## Penicillin G acylase (H16_B2499), Cupriavidus necator

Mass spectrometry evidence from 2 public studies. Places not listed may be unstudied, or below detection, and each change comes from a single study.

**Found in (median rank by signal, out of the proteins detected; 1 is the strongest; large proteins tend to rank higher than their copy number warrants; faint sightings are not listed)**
cultured cells  #640 of 3100 (2 studies, 330 to 940)

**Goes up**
Cupriavidus necator H16 strain 2071 autotrophic cultures | 5% CO2 vs 0.05% CO2 | 2.8× (n=3)

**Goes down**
Cupriavidus necator H16 cells from substrate-limited chemostats | dilution rate 0.25 per h vs 0.05 per h, both fructose-limited | 3.8× (n=4)